CDP-diacylglycerol--glycerol-3-phosphate 3-phosphatidyltransferase (PGS1), Sus scrofa [A0A287AUF1]

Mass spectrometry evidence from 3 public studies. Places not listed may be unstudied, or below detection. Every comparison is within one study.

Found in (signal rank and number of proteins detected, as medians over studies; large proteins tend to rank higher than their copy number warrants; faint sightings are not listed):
anterior pituitary cells | rank 1400 of 6400 (1 study)
granulosa cells | rank 2900 of 4300 (1 study)
pancreatic ductal organoids | rank 4800 of 8300 (1 study)